Reps2 (RalBP1-associated Eps domain-containing protein 2), Mus musculus

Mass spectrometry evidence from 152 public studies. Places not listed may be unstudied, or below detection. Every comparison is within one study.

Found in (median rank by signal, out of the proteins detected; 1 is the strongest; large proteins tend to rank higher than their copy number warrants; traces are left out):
- visceral adipose tissue [#1200 of 8700 (1 study)]
- subcutaneous adipose tissue [#1500 of 8700 (1 study)]
- dentate gyrus [#1400 of 4700 (1 study)]
- pancreas [#2000 of 7400 (2 studies, 1700 to 2300)]
- thalamus [#2600 of 8800 (1 study)]
- lung [#2500 of 6300 (14 studies, middle half 2100 to 2800)]
- nucleus accumbens [#2300 of 5400 (1 study)]
- reticulocytes [#1600 of 2500 (1 study)]
- hypothalamus [#2500 of 6300 (6 studies, 1400 to 3000)]
- midbrain [#2400 of 5100 (1 study)]
- cerebral cortex [#2700 of 6500 (10 studies, middle half 2300 to 3300)]
- brain [#2600 of 6000 (25 studies, middle half 2300 to 2900)]
- prefrontal cortex [#2600 of 5600 (4 studies, 2000 to 3500)]
- frontal cortex [#2500 of 5400 (2 studies, 2500 to 2600)]
- corpus callosum [#2400 of 4500 (1 study)]
- Hepa 1-6 cells [#3200 of 7800 (1 study)]
- striatum [#2700 of 5700 (7 studies, 1800 to 3400)]
- cultured hippocampal neurons [#2400 of 4400 (1 study)]
- cortical neurons [#3400 of 8600 (1 study)]
- hippocampus [#2600 of 5100 (26 studies, middle half 2400 to 2900)]
- pancreatic islets [#3300 of 7200 (4 studies, 2400 to 3600)]
- dorsal root ganglion [#3900 of 8800 (2 studies, 3400 to 4300)]
- cerebellum [#3500 of 6700 (4 studies, 2000 to 4800)]
- hippocampal neurons [#3800 of 8000 (1 study)]
- skin fibroblasts [#3200 of 5400 (1 study)]
- Hoxb8-derived macrophages [#2900 of 4300 (1 study)]
- cortex [#3300 of 5400 (2 studies, 2700 to 3800)]
- spermatocytes [#3700 of 7000 (1 study)]
- kidney tubules [#3400 of 5600 (1 study)]
- sciatic nerve [#3700 of 6700 (4 studies, 2500 to 4000)]
- spinal cord [#3400 of 5300 (2 studies, 2100 to 4700)]
- astrocytes [#3700 of 6200 (1 study)]
- testis [#4400 of 8900 (2 studies, 4200 to 4700)]
- liver [#4100 of 7100 (19 studies, middle half 3600 to 4700)]
- mast cells [#4100 of 6600 (1 study)]
- kidney [#4200 of 6700 (5 studies, 3400 to 5100)]
- retina [#4600 of 7700 (1 study)]
- intestinal epithelial cells [#4600 of 7300 (1 study)]
- gonadal white adipocytes [#4900 of 7600 (1 study)]
- hepatocytes [#4600 of 6600 (3 studies, 1700 to 5200)]
- colon epithelial cells [#4700 of 6800 (1 study)]
- spermatogonia [#4900 of 7300 (1 study)]
- IMG microglial cells [#5100 of 7700 (2 studies, 4700 to 5400)]
- glomeruli [#5900 of 9700 (1 study)]
- primary neurons [#5900 of 9200 (1 study)]

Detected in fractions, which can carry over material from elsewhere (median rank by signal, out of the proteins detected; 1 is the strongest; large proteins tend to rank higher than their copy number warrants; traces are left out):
- lung, nuclear extract [#1700 of 7400 (1 study)]
- hippocampus, cytosol [#2200 of 7800 (1 study)]
- cerebral cortex, synaptoneurosomes [#2400 of 8600 (1 study)]
- cerebral cortex, cytosol [#2400 of 8200 (1 study)]

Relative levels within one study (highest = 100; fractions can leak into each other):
- brain 100, kidney 55, liver 46

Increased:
- 5 uM corticosterone (24 h) vs medium control, in mouse brain endothelial bEnd.3 cells: 2.1× (n=5)
- mTOR inhibitor (5 days) vs normal E4.5, in single pre-implantation mouse embryos: 2.2× (n=4)
- Compound 27 Elovl1 inhibitor (5 days) vs vehicle, in cytoplasmic fraction of bone marrow cells from INR leukemic mice co-cultured with bone marrow endothelial cells: 2.8× (n=3)
- Compound 27 Elovl1 inhibitor (7 days) vs vehicle, in membrane fraction of bone marrow cells from INR leukemic mice co-cultured with bone marrow endothelial cells: 1.9× (n=3)
- 4 weeks vs 1 week of age, in brain of C57BL/6J mice: 1.8× (n=9)
- NPLC0393 vs no NPLC0393, both with CCl4, in liver of male C57BL/6 mice: 1.5× (n=3)
- hepatocyte-specific Atg7 knockout vs control, in cytoplasmic fraction of livers from 3-month-old C57BL/6 mice: 4×

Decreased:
- L-carnitine vs none, both under mTOR inhibitor for 5 days, in single pre-implantation mouse embryos: 3.4× (n=4)
- FOXO inhibitor vs none, both under mTOR inhibitor for 5 days, in single pre-implantation mouse embryos: 2.8× (n=4)
- wild-type C. rodentium-attached cells (6 dpi) vs uninfected, in EpCAM+ colonic epithelial cells sorted from distal colon of C57BL/6 mice: 1.7× (n=3)
- CRM12 C. rodentium-attached cells (6 dpi) vs uninfected, in EpCAM+ colonic epithelial cells sorted from distal colon of C57BL/6 mice: 1.9× (n=3)
- LPS (24 h) vs untreated, in wild type cells, in immortalized adult-derived mouse microglial (IMG) cells: 1.5× (n=3)
- bleomycin-induced fibrosis at day 28 vs healthy day 0, in lung tissue of mice: 1.7× (n=4)
- 24 h 2D culture of primary hepatocytes vs whole liver, in primary hepatocytes isolated from liver of adult male C57BL/6NTac mice and 2D-cultured vs liver of adult male C57BL/6NTac mice: 2.5× (n=8)
- 4 weeks vs 1 week of age, in spleen of C57BL/6J mice: 1.6× (n=10)

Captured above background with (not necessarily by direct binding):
- PKA phospho-substrate antibody pull-down vs IgG control, in anti-PKA phospho-substrate (RRXS/T) pull-downs from wild-type mouse brain: quantified only in PKA substrate IP (n=4)
- TH-Cre;Rosa26-TurboID biotinylated-protein pull-down vs wild-type without TurboID, in streptavidin pull-downs from brainstem of adult mice: quantified only in TurboID mice (n=3)
- BIN1 isoform 1-TurboID vs cytosolic TurboID proximity labeling, in streptavidin pull-downs of TurboID-biotinylated proteins from hippocampus-cortex of adult C57BL/6J mice expressing TurboID in neurons after 5 days of biotin in drinking water: 2.5× (n=9)
- Advillin-Cre TurboID vs Cre-negative control, both given biotin water, in streptavidin pull-downs from plantar paw skin of adult mice fed biotin water: quantified only in TurboID peripheral terminals (n=9)

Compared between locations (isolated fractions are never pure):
- cerebellum vs frontal cortex, in Mus musculus: 1.6× lower (n=8)
- dorsal spinal cord vs dorsal root ganglia, in Mus musculus: 1.5× lower (n=6)
- kidney vs brain, in Mus musculus: 1.9× lower (n=2)
- kidney vs liver, ZT4, in Mus musculus nuclear extract: 1.5× higher (n=3)
- kidney vs liver, ZT7, in Mus musculus nuclear extract: 1.6× higher (n=3)
- liver vs brain, in Mus musculus: 2.2× lower (n=2)
- lung vs liver, ZT7, in Mus musculus nuclear extract: 2.3× higher (n=3)
- lung vs liver, ZT10, in Mus musculus nuclear extract: 2.3× higher (n=3)

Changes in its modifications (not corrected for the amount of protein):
- S245 phosphorylation (Q80XA6): HBSS starvation (1 h) vs fed DMEM, in ULK1-re-expressing cells, in ULK1/ULK2 double knockout mouse embryonic fibroblasts: 3× lower (n=5)
- S537 phosphorylation (Q80XA6): long-acting glucagon analogue vs vehicle, chow diet, in liver of mice: 2× higher (n=4)